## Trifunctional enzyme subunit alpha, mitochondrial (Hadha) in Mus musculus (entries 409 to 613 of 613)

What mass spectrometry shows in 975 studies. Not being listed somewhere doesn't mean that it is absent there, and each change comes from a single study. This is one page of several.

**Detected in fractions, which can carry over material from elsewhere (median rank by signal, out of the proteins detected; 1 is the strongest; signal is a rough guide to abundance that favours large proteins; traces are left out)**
* striatum, synaptic mitochondria: no. 120 of 1000 (1 study)
* embryonic stem cells, cell surface: no. 120 of 1000 (1 study)
* skeletal muscle, soluble fraction: no. 210 of 3100 (1 study)
* frontal cortex, synaptosomes: no. 220 of 3000 (1 study)
* retina photoreceptor segments, photoreceptor segments: no. 220 of 3000 (1 study)
* prefrontal cortex, synaptic membranes: no. 230 of 3100 (1 study)
* testis, 80S ribosomes: no. 160 of 1400 (1 study)
* lung, insoluble fraction: no. 190 of 2000 (1 study)
* intestine, integral membranes: no. 200 of 1900 (1 study)
* cerebellum, synaptic membranes: no. 250 of 3000 (1 study)
* brain, synaptoneurosomes: no. 300 of 4300 (1 study)
* hepatic stellate cells, membranes: no. 290 of 3900 (1 study)
* neocortex, polysomes: no. 200 of 2000 (1 study)
* cerebral cortex, synaptosomes: no. 370 of 6400 (2 studies, 190 to 550)
* cerebral cortex, synaptic fraction: no. 190 of 1700 (1 study)
* pachytene/diplotene/diakinesis spermatocytes, chromatin: no. 210 of 2000 (1 study)
* embryonic stem cells, nuclear extract: no. 300 of 3800 (1 study)
* adipocytes, extracellular vesicles: no. 210 of 1800 (1 study)
* kidney, integral membranes: no. 210 of 1700 (1 study)
* sciatic nerve, myelin: no. 160 of 1000 (1 study)
* synaptosomes: no. 260 of 2300 (2 studies, 230 to 280)
* striatum, synaptic membranes: no. 280 of 2700 (2 studies, 230 to 330)
* gonadal white adipocytes, culture medium: no. 460 of 6900 (1 study)
* striatum, synaptosomes: no. 500 of 7800 (1 study)
* splenic dendritic cells, plasma membrane: no. 210 of 1400 (1 study)
* liver, nucleus: no. 300 of 2800 (1 study)
* spinal cord, insoluble fraction: no. 360 of 3800 (1 study)
* hippocampus, synaptosomes: no. 380 of 3900 (6 studies, 70 to 640)
* C2C12 cells, cytoplasm: no. 510 of 6900 (1 study)
* hippocampus, synaptic membranes: no. 330 of 2900 (1 study)
* hippocampus, P2 membrane fraction: no. 330 of 2900 (1 study)
* cerebral cortex, synaptic membranes: no. 210 of 1100 (1 study)
* M1 myeloid leukemia cells, cell surface: no. 200 of 990 (1 study)
* tail tendon, soluble fraction: no. 320 of 2600 (1 study)
* tail tendon, high salt/SDS extract: no. 220 of 1100 (1 study)
* 4T1 cells, big extracellular vesicles: no. 160 of 620 (1 study)
* lung, nuclear extract: no. 620 of 7400 (1 study)
* RAW264.7 cells, phagosomes: no. 390 of 2800 (1 study)
* striatum synaptosomes, synaptosomes: no. 380 of 2500 (1 study)
* retina, membranes: no. 500 of 4200 (1 study)
* leptotene/zygotene spermatocytes, chromatin: no. 330 of 1700 (1 study)
* placenta, extracellular vesicles: no. 290 of 1200 (1 study)
* brain, synaptosomes: no. 370 of 1800 (1 study)
* induced regulatory T cells, cell surface: no. 430 of 2400 (1 study)
* macrophages, ribosomes: no. 340 of 1400 (1 study)
* bone marrow-derived dendritic cells, phagosomes: no. 440 of 2300 (1 study)
* liver, post-nuclear supernatant: no. 600 of 3800 (1 study)
* forebrain, integral membranes: no. 430 of 1900 (1 study)
* kidney, nuclear extract: no. 840 of 7200 (1 study)
* iKras PDAC cells, OOPS organic phase: no. 510 of 2600 (1 study)
* embryonic fibroblasts, chromatin gradient fraction 2: no. 440 of 1900 (1 study)
* MC3T3-E1 cells, matrix vesicles: no. 430 of 1600 (1 study)
* embryonic stem cells, nucleus: no. 720 of 4200 (3 studies, 510 to 1100)
* embryonic stem cells, mitotic chromosomes: no. 670 of 3100 (1 study)
* bone marrow-derived macrophages, phagosomes: no. 570 of 2100 (1 study)
* C2C12 cells, nucleus: no. 940 of 5800 (1 study)
* stem cells, chromatin: no. 860 of 4300 (1 study)
* brain and spinal cord, myelin: no. 880 of 4400 (1 study)
* embryonic stem cells, cytosol: no. 810 of 3300 (1 study)
* cortical neuron soma, soma: no. 1100 of 5800 (1 study)
* retina outer nuclear layer, outer nuclear layer: no. 880 of 3200 (1 study)
* brain endothelial cells, extracellular vesicles: no. 1200 of 4900 (1 study)
* lung, extracellular vesicles: no. 1100 of 3600 (1 study)
* small intestinal epithelial cells, cytosol: no. 1300 of 4900 (1 study)
* cerebral cortex, cytosol: no. 1900 of 8200 (1 study)
* pluripotent stem cells, chromatin: no. 1500 of 5600 (1 study)

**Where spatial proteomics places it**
* mitochondrion: cortical neurons, primary neurons, kidney, liver, tibialis anterior muscle, E14TG2a cells, RAW264.7 cells

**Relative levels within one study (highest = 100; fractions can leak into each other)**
* brown adipose tissue mitochondria 100, heart mitochondria 69, liver mitochondria 20, kidney mitochondria 7
* right ventricle 100, left ventricle 89, left atrium 25, right atrium 23
* heart 100, liver 43, skeletal muscle 38, kidney 33, down to cerebellum 26
* intestinal smooth muscle 100, intestinal villus 79, intestinal crypt (Paneth cell-enriched) 37
* kidney 100, lung 28, spleen 10, thymus 10
* liver nucleus 100, liver pericentric heterochromatin 13, brain nucleus 11, brain pericentric heterochromatin 4
* muscle-tendon junction 100, skeletal muscle 86, tendon 44
* microglia 100, cultured microglia 53, BV-2 cells 41
* liver 100, kidney 59, brain 23
* heart 100, skeletal muscle 21, liver 19, stomach 16, down to small intestine 2
* fractions of neural stem cells: nucleus 100, whole 49, cytosol 25
* fractions of 4T1 cells: blebbisomes 100, motile vesicles 60, 2800 g pellet 8, large extracellular vesicles 5, down to small extracellular vesicles 1

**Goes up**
* obese vs lean mice, SEC-isolated AdEVs [adipocyte-derived extracellular vesicles from epididymal white adipose tissue of male C57BL/6J mice, isolated by size-exclusion chromatography]: 1.9× (n=4)
* voluntary wheel running vs sedentary, male mice at ZT4 [biceps femoris muscle of young mice]: 1.6× (n=3)
* voluntary wheel running vs sedentary, female mice at ZT16 [biceps femoris muscle of young mice]: 1.9× (n=3)
* FOXO inhibitor vs none, both under mTOR inhibitor for 5 days [single pre-implantation mouse embryos]: 1.5× (n=4)
* CPT1 inhibitor vs none, both under mTOR inhibitor for 5 days [single pre-implantation mouse embryos]: 1.7× (n=4)
* 4 weeks vs 1 week of age [brain of C57BL/6J mice]: 1.9× (n=9)
* 12 weeks high-fat diet vs chow diet, in wild type [brown adipose tissue of mice]: 1.6× (n=4)
* ZNG1 mutant vs wild type, both with Beng50 [cultured mouse cells with mutant ZNG1 vs cultured mouse cells with wild-type ZNG1]: 2.4× (n=4)
* CYLD-deficient vs wild-type, day 3 of reprogramming [mouse embryonic fibroblasts and early iPSC colonies during reprogramming with Yamanaka factors]: 1.7× (n=3)
* COX10 knockout vs wild type [gastrocnemius muscle of adult male mice]: 1.8× (n=3)
* differentiated enterocyte-like state (Wnt inhibition with IWP-2) vs crypt-like state (Wnt stimulation with CHIR99021) [mini-gut organoids grown from mouse Lgr5+ intestinal stem cells in Matrigel]: 2.2× (n=3)
* differentiated (Wnt inhibition, IWP-2) vs crypt-like (Wnt stimulation, CHIR99021) [mini-gut organoids grown in Matrigel from mouse Lgr5+ intestinal stem cells]: 2.2× (n=3)
* 4 weeks vs 1 week of age [kidney of C57BL/6J mice]: 2.3× (n=10)
* IMT vs vehicle, both on a high-fat diet [liver tissue of adult male C57BL/6N mice on a high-fat diet]: 1.6× (n=3)
* lanifibranor (30 mg/kg, 21 days) vs vehicle [liver of female Lal-/- (lysosomal acid lipase-deficient) mice]: 2.2× (n=4)
* 32 °C vs 37 °C, both in 350 mOsm/l medium [quiescent primary lung fibroblasts from mice, grown to confluence in culture]: 1.3× (n=2)
* osmotic stress (sucrose 450 mosm/L, 24 h) vs control medium, both mock transfected [mouse embryonic fibroblast (MEF) cells]: 1.5× (n=5)
* 24 h 2D culture of primary hepatocytes vs whole liver [primary hepatocytes isolated from liver of adult male C57BL/6NTac mice and 2D-cultured vs liver of adult male C57BL/6NTac mice]: 2.2× (n=8)
* voluntary wheel running vs sedentary, female mice at ZT16 [quadriceps muscle of young mice]: 1.6× (n=3)
* Ube2h conditional knockout (Vav1-Cre) vs wild type [sorted blood reticulocytes of mice]: 1.3× (n=3)
* zygotene vs leptotene spermatocytes [sorted male germ cells from mouse testis]: 1.6× (n=3)
* R6/2 vs non-carrier, both with astrocyte-targeted ZFP [striatum of mice]: 1.6× (n=3)
* glutamatergic neuron-specific Fbxo7 knockout vs wild type [synaptic membrane fraction from striatum of mice]: 2.2× (n=3)
* cold (5 °C) vs thermoneutral (30 °C), 3 weeks [subcutaneous white adipose tissue of male C57BL/6J mice]: 6.1× (n=5)
* 5% protein vs 20% protein diet, both high-carbohydrate, wild type [white adipose tissue of mice]: 3.6× (n=4)

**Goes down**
* Lactobacillus reuteri lysate vs untreated, day 8 of differentiation [3T3-L1 adipocytes differentiated in culture]: 1.9× (n=4)
* LPS + IL-4 stimulation vs naive [primary B cells from mouse lymph nodes, activated in culture]: 1.5× (n=3)
* activated vs naive [primary B cells from mouse lymph nodes]: 1.8× (n=3)
* anti-CD40 + IL-4 (40 h) vs naive [B cells purified from lymph nodes of adult C57BL/6 mice]: 1.8× (n=3)
* anti-IgM (40 h) vs naive [B cells purified from lymph nodes of adult C57BL/6 mice]: 1.9× (n=3)
* anti-IgM + anti-CD40 (40 h) vs naive [B cells purified from lymph nodes of adult C57BL/6 mice]: 2.1× (n=3)
* anti-IgM + anti-CD40 + IL-4 (40 h) vs naive [B cells purified from lymph nodes of adult C57BL/6 mice]: 2.4× (n=3)
* anti-IgM + IL-4 (40 h) vs naive [B cells purified from lymph nodes of adult C57BL/6 mice]: 2.2× (n=3)
* FOXK1 overexpression vs empty vector, both activated with CD3/CD28 for 24 h [primary CD4+ T cells from mice transduced with a Foxk1 vector vs primary CD4+ T cells from mice transduced with an empty vector]: 1.6× (n=4)
* FOXK1 overexpression vs empty vector, both activated with CD3/CD28 for 48 h [primary CD4+ T cells from mice transduced with a Foxk1 vector vs primary CD4+ T cells from mice transduced with an empty vector]: 1.6× (n=4)
* CD3/CD28 stimulation for 48 h vs not stimulated, Foxk1 knockout [CD8+ T cells from wild-type mice]: 2× (n=4)
* wild-type C. rodentium-attached cells (6 dpi) vs uninfected [EpCAM+ colonic epithelial cells sorted from distal colon of C57BL/6 mice]: 1.8× (n=3)
* CRM12 C. rodentium-attached cells (6 dpi) vs uninfected [EpCAM+ colonic epithelial cells sorted from distal colon of C57BL/6 mice]: 1.6× (n=3)
* Usp30 knockout vs wild type, IL-2 maintained [in vitro activated cytotoxic T lymphocytes from mouse, maintained in IL-2]: 1.8× (n=4)
* Usp30 knockout vs wild type, both restimulated with anti-CD3 for 4.5 h [in vitro activated cytotoxic T lymphocytes from mouse, maintained in IL-2]: 1.7× (n=4)
* Usp30 knockout vs wild type, both restimulated with anti-CD3 for 4.5 h plus cycloheximide [in vitro activated cytotoxic T lymphocytes from mouse, maintained in IL-2]: 1.8× (n=4)
* 72 h of epiblast-like cell induction vs untreated [mouse embryonic stem cells (E14TG2a) differentiated towards epiblast-like cells]: 1.6× (n=4)
* Bud23 knockout (Mck-Cre) vs Cre-negative littermate control [hearts of 26-day-old Bud23 fl/fl mice]: 1.5× (n=3)
* heterozygous Chchd10 mutant knock-in vs wild type [heart tissue of mice]: 2.3× (n=4)
* AAV wild-type Rbm20 vs PBS, in wild-type mice [hearts of mice]: 1.5× (n=4)
* Rbm20-R636Q homozygous (DCM) vs wild type, both given PBS [hearts of mice]: 1.5× (n=4)
* Rbm20 P635L knock-in vs wild type [NP-40 soluble fraction of left ventricles of 14-17 week old mice]: 1.3× (n=6)
* Rbm20 R636Q knock-in vs wild type [NP-40 soluble fraction of left ventricles of 14-17 week old mice]: 1.6× (n=6)
* Pam3CSK4 priming then transfected lipid IVa vs untreated [immortalized bone-marrow-derived macrophages from mice]: 1.9× (n=3)
* high-fat diet-induced obesity vs chow-fed control [inguinal white adipose tissue of adult male C57BL/6J mice]: 1.7× (n=5)
* wild-type Citrobacter rodentium infection vs uninfected [intestinal epithelial cells isolated from the colon of mice]: 1.5× (n=2)
* unilateral ureteral obstruction vs sham operation [kidney of adult mice]: 2.1× (n=5)
* liver-specific Uox knockout vs control [kidney of mice with hepatocyte-specific Uox deletion and control mice]: 1.5× (n=6)
* postnatal day 30 vs postnatal day 1, wild type [whole lenses of postnatal day 30 C57BL/6J mice vs whole lenses of postnatal day 1 C57BL/6J mice]: 1.4× (n=3)
* SEKI melanoma xenograft cachexia vs tumour-free controls, females [liver of BALB/c nude mice]: 1.4× (n=2)
* MYC-driven hepatocellular carcinoma (MYC on) vs normal liver (MYC off) [liver of LAP-tTA/tetO-MYC mice]: 2.7× (n=9)
* hepatocyte Tsc1 knockout with RagA GTP vs wild type [livers of adult female mice after 24 h fasting]: 1.8× (n=4)
* hepatocyte-specific Atg7 knockout vs control [cytoplasmic fraction of livers from 3-month-old C57BL/6 mice]: 1.6×
* IgE and IL-4 vs untreated [cultured primary mouse mast cells]: 1.5× (n=4)
* 24 h activation with anti-CD3/CD28 vs resting, young mice [naive CD4+ T cells purified from spleens of mice]: 1.6× (n=3)
* valinomycin vs vehicle [mouse NIH-3T3 fibroblasts]: 3.7× (n=3)
* valinomycin with oleic acid vs valinomycin alone [mouse NIH-3T3 fibroblasts]: 2.6× (n=3)
* heat stress vs control [mouse RAW264.7 macrophage cells]: 1.9× (n=3)
* Pkp2 conditional knockout vs control [right ventricle of mice]: 2× (n=5)
* chronic hypoxia vs standard chow diet (normoxia) [right ventricle of adult mice]: 1.7× (n=4)

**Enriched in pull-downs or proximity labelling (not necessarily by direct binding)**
* Twinkle-APEX2 vs empty vector [APEX2 proximity-labelling streptavidin pull-downs from mouse C2C12 myoblasts]: 14× (n=3)
* Twinkle-K320E-APEX2 vs empty vector [APEX2 proximity-labelling streptavidin pull-downs from mouse C2C12 myoblasts]: 34× (n=3)
* CD5-OST pull-down vs wild-type control pull-down, not stimulated [Strep-Tactin pull-downs from short-term expanded primary CD4+ T cells of mice]: 8.9× (n=3)
* CD5-OST pull-down vs wild-type control pull-down, anti-CD3 and anti-CD4 stimulation for 30 s [Strep-Tactin pull-downs from short-term expanded primary CD4+ T cells of mice]: 8.2× (n=3)
* CD5-OST pull-down vs wild-type control pull-down, anti-CD3 and anti-CD4 stimulation for 120 s [Strep-Tactin pull-downs from short-term expanded primary CD4+ T cells of mice]: 12× (n=3)
* CD5-OST pull-down vs wild-type control pull-down, anti-CD3 and anti-CD4 stimulation for 300 s [Strep-Tactin pull-downs from short-term expanded primary CD4+ T cells of mice]: 7.8× (n=3)
* Myc-BirA*-TRIM67 deltaRING pull-down vs Myc-BirA* alone [streptavidin pull-downs of biotinylated proteins from cultured mouse embryonic cortical neurons]: 2.1× (n=2)
* anti-α1 IP vs anti-Gria2/3 control IP [immunoprecipitates from mouse hippocampus extract]: 2.8× (n=4)
* photocatalyst CAT-S labeling vs no-catalyst control [streptavidin pull-downs of mitochondrial proximity-labeled proteins from dissociated kidney cells of healthy C57BL/6 mice]: 2.1× (n=3)
* GST-Zfp697 pull-down vs GST alone [GST pull-downs from nuclear extracts of livers of adult male C57BL/6N mice]: 2.3× (n=3)
* HA-FLAG-CCNF pull-down vs HA-FLAG-TBC1D7 pull-down [anti-HA pull-downs from mouse N2a cells stably expressing HA-FLAG-tagged proteins]: 7.5× (n=3)
* MCM2-TurboID pull-down vs control [streptavidin pull-downs of biotinylated proteins from S-phase synchronized mouse NIH3T3 cells]: 3.6× (n=2)
* POLE3-TurboID pull-down vs control [streptavidin pull-downs of biotinylated proteins from S-phase synchronized mouse NIH3T3 cells]: 4.5× (n=2)
* anti-α1 IP vs anti-Gria2/3 control IP [immunoprecipitates from mouse olfactory bulb extract]: 2.4× (n=4)
* SSBP1 antibody vs PABPC1 antibody [antibody-guided proximity-labeling pull-downs from mouse RAW264.7 macrophage cells]: 2.7× (n=3)
* TurboID-TTP pull-down vs TurboID alone, both after epoxomicin for 4 h [streptavidin pull-downs of biotinylated proteins from mouse RAW264.7 macrophage cells expressing TurboID]: 2.2× (n=3)
* B2 SINE 3' fragment RNA pull-down vs biotin-only pull-down [sciatic nerve axoplasm of mice, pulled down with biotinylated RNA]: 2.3× (n=3)

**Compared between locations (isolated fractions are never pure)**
* big EVs vs small EVs [Mus musculus 4T1 cells]: quantified only in big EVs (n=3)
* MoVes vs small EVs [extracellular vesicles from mouse 4T1 breast cancer cells]: 150× higher (n=3)
* MoVes vs large EVs [extracellular vesicles from mouse 4T1 breast cancer cells]: 11× higher (n=3)
* brain capillary fraction vs whole brain lysate [Mus musculus]: 5.2× higher (n=4)
* isolated brain endothelial cells vs full brain tissue [Mus musculus]: 3.3× higher (n=4)
* cerebellum vs frontal cortex [Mus musculus]: 1.6× higher (n=8)
* GFP-positive interneurons vs GFP-negative cells, both from sham mice [Mus musculus]: 1.8× lower (n=6)
* GFP-positive interneurons vs GFP-negative cells, both sham [Mus musculus]: 2.9× lower (n=6)
* BFP-positive vs reporter-negative cells [FACS-sorted cells from mouse embryonic stem cell-derived gastruloids]: 1.6× higher (n=3)
* GFP-positive vs reporter-negative cells [FACS-sorted cells from mouse embryonic stem cell-derived gastruloids]: 2× higher (n=3)
* heart vs skeletal muscle mitochondria, fed [Mus musculus mitochondria]: 2.3× higher (n=5)
* heart vs skeletal muscle [Mus musculus]: 2.7× higher (n=4)
* crypt region (Paneth cell-enriched) vs villi [laser-capture microdissected regions of mouse small intestine]: 2.1× lower (n=3)
* crypt region (Paneth cell-enriched) vs smooth muscle [laser-capture microdissected regions of mouse small intestine]: 2.6× lower (n=3)
* kidney vs liver [Mus musculus mitochondria]: 2.7× lower (n=5)
* kidney vs brain [Mus musculus]: 2.5× higher (n=2)
* kidney vs liver, ZT4 [Mus musculus nuclear extract]: 4.5× lower (n=3)
* kidney vs liver, ZT7 [Mus musculus nuclear extract]: 2.2× lower (n=3)
* abscess vs cortex, 4 days post infection [Mus musculus]: 3.8× lower (n=3)
* abscess vs cortex, 10 days post infection [Mus musculus]: 9.7× lower (n=2)
* left atrium vs left ventricle [heart tissue of mice]: 3.6× lower (n=3)
* liver vs heart [Mus musculus mitochondria]: 3.4× lower (n=5)
* liver vs kidney [Mus musculus]: 1.3× higher (n=4)
* liver vs brain [Mus musculus]: 2× higher (n=2)
* pericentric heterochromatin vs whole nuclei, liver [Mus musculus liver]: 6.1× lower (n=3)
* liver vs brain [Mus musculus]: 4.3× higher (n=2)
* lung vs kidney [Mus musculus]: 4.1× lower (n=3)
* lung vs liver, ZT7 [Mus musculus nuclear extract]: 1.7× lower (n=3)
* lung vs liver, ZT10 [Mus musculus nuclear extract]: 4.3× lower (n=3)
* mesangial cells vs endothelial cells [Mus musculus]: 1.5× higher (n=5)
* nucleus vs whole cell input [mouse neural stem cells]: 2× higher (n=4)
* nucleus vs cytosol [mouse neural stem cells]: 3.9× higher (n=4)
* outer nuclear layer vs photoreceptor segments, in control mice [Mus musculus]: 6.2× lower (n=6)
* right atrium vs right ventricle [heart tissue of mice]: 4.1× lower (n=3)
* type IIb vs type I fibers [myosin-heavy-chain-immunolabeled, laser-microdissected skeletal muscle fibers from soleus and tibialis anterior of wild-type mice]: 1.7× lower (n=15)
* epithelial cell-enriched fraction vs whole jejunum tissue [Mus musculus]: 1.6× higher (n=9)
* TIS vs parental cell lysate [Mus musculus T-cell blasts]: 13× lower (n=3)
* exosomes vs parental cell lysate [Mus musculus T-cell blasts]: 1.9× lower (n=3)
* TIS vs parental cell lysate [Mus musculus T-cell blasts]: 9× lower (n=3)
* exosomes vs parental cell lysate [Mus musculus T-cell blasts]: 10× lower (n=3)
* tendon vs central muscle [soleus muscle of mice, dissected into parts]: 2× lower (n=4)
* tendon vs muscle-tendon junction [soleus muscle of mice, dissected into parts]: 2.4× lower (n=4)

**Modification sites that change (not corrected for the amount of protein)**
* S120 phosphorylation (Q8BMS1): HBSS starvation (1 h) vs fed DMEM, in ULK1-re-expressing cells [ULK1/ULK2 double knockout mouse embryonic fibroblasts]: 1.9× lower (n=5)
* S419 phosphorylation (Q8BMS1): long-acting glucagon analogue vs vehicle, chow diet [liver of mice]: 2.1× higher (n=4)